## HNRNPD RRM domain-containing protein in Felis catus

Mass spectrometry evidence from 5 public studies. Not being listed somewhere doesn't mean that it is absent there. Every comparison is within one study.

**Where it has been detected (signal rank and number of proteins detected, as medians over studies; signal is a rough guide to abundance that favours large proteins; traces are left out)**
  oocytes  #210 of 3200 (1 study)
  heart  #300 of 530 (1 study)
  renal medulla  #730 of 2400 (1 study)
  renal cortex  #800 of 2600 (1 study)
  brain  #600 of 1300 (1 study)
  connective tissue  #780 of 1800 (1 study)
  skeletal muscle  #1400 of 2100 (1 study)